**Candida albicans Carbon catabolite-derepressing protein kinase (SNF1) [A0A1D8PN61]**

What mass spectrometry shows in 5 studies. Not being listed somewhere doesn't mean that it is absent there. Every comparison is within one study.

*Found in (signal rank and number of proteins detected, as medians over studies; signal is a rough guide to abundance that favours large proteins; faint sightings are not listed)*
cultured cells | #1300 of 3600 (3 studies, 930 to 1700)
bone marrow-derived macrophages (Mus musculus with Candida albicans) | #3100 of 9300 (1 study)

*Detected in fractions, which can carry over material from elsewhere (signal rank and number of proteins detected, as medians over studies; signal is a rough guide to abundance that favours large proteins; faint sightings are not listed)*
cultured cells, mitochondria | #510 of 2000 (1 study)